Arabidopsis thaliana At1g15230 (Uncharacterized protein) [AT1G15230]

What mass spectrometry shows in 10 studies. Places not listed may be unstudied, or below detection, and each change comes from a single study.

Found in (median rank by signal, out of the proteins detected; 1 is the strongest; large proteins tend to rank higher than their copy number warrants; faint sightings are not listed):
• cell suspension culture	no. 1500 of 4800 (1 study)
• cultured cells	no. 2000 of 3500 (3 studies, 1200 to 2400)
• whole plant	no. 3400 of 7600 (2 studies, 3300 to 3400)
• seedling	no. 3200 of 5800 (3 studies, 2300 to 4100)

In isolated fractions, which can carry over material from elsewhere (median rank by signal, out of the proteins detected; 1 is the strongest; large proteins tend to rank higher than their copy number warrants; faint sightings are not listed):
• seed, monosomes	no. 1700 of 6300 (1 study)

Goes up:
• seeds of Arabidopsis thaliana accession Cvi-0; imbibed (48 h) vs after-ripened seeds, monosomal fraction: 3.1-fold (n=3)
• seeds of Arabidopsis thaliana accession Cvi-0 vs seeds of Arabidopsis thaliana accession Col-0; Cvi-0 vs Col-0, imbibed seeds, monosomal fraction: 13-fold (n=3)
• seeds of Arabidopsis thaliana accession Cvi-0 vs seeds of Arabidopsis thaliana accession Col-0; Cvi-0 vs Col-0, imbibed seeds, polysomal fraction: 9.2-fold (n=3)
• Arabidopsis thaliana Col-0 plants; carbon starvation vs control with carbon: 1.8-fold (n=4)
• Arabidopsis thaliana Col-0 plants; nitrogen starvation vs control with nitrogen: 2.5-fold (n=4)
• Arabidopsis thaliana plants; nitrogen starvation vs control with nitrogen, in atg5 knockout: 5.1-fold (n=4)
• Arabidopsis thaliana plants; carbon starvation vs control with carbon, in atg7 knockout: 1.6-fold (n=4)
• Arabidopsis thaliana plants; nitrogen starvation vs control with nitrogen, in atg7 knockout: 4.2-fold (n=4)

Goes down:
• Arabidopsis thaliana suspension cell cultures; phosphate vs phosphate-starved: 3.1-fold (n=4)
• Arabidopsis thaliana suspension cell cultures; phosphite vs phosphate-starved: 3.1-fold (n=4)
• whole seedlings of Arabidopsis thaliana Col-0 grown 3 days in the dark; 72 h white light vs 0 h (etiolated): 1.9-fold (n=3)
• whole seedlings of Arabidopsis thaliana Col-0 grown 3 days in the dark; 96 h white light vs 0 h (etiolated): 2-fold (n=3)